Title: Putative Na+-dependent phosphate transporter (BT_2528) in Bacteroides thetaiotaomicron

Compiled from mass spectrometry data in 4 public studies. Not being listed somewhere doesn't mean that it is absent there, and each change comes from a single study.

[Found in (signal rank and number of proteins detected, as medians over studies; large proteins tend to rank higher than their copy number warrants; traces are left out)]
- cultured cells  no. 910 of 2000 (3 studies, 850 to 1200)
- cultured cells (Bacteroides thetaiotaomicron with Agathobacter rectalis)  no. 1300 of 2000 (1 study)

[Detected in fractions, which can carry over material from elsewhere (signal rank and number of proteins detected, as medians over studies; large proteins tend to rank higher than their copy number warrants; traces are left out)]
- cultured cells, membranes  no. 250 of 3200 (1 study)